Sus scrofa XPNPEP3 – X-prolyl aminopeptidase 3

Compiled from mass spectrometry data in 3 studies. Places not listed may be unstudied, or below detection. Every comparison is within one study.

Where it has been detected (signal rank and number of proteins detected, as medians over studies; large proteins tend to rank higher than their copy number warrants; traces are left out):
  anterior pituitary cells  #2800 of 6400 (1 study)
  pancreatic ductal organoids  #5600 of 8300 (1 study)

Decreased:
  skeletal muscle (tibialis cranialis) of 3.5-month-old pigs | Duchenne muscular dystrophy model (DMD exon 52 deletion) vs wild type | 1.7x (n=3)